Title: Methanococcus maripaludis Endoglucanase (MMP1116)

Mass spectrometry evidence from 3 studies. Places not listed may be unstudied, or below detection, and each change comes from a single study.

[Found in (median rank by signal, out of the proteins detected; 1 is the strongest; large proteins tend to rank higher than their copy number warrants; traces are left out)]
• cultured cells	rank 120 of 730 (3 studies, 94 to 240)
• cultured cells (Methanococcus maripaludis with Desulfovibrio vulgaris)	rank 560 of 3000 (1 study)

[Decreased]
• syntrophic coculture of Methanococcus maripaludis and Desulfovibrio vulgaris | HR2 coculture sample 1000 vs ancestral coculture | 2.1-fold (n=5)